**aroE, Shikimate dehydrogenase (NADP(+)) in Bordetella pertussis [Q7VUS1]**

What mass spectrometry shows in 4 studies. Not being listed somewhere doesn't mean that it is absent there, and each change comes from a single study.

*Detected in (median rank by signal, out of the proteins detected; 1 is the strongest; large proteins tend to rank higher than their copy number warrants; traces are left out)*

- cultured cells	#840 of 1500 (3 studies, 640 to 880)

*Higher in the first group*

- Bordetella pertussis Tohama I cultured in Steiner-Scholte medium; hfq deletion vs wild type, both in iron-depleted medium: 3-fold (n=4)
- Bordetella pertussis Tohama I cultured in Steiner-Scholte medium; iron-depleted vs iron-replete medium, hfq mutant: 4.7-fold (n=4)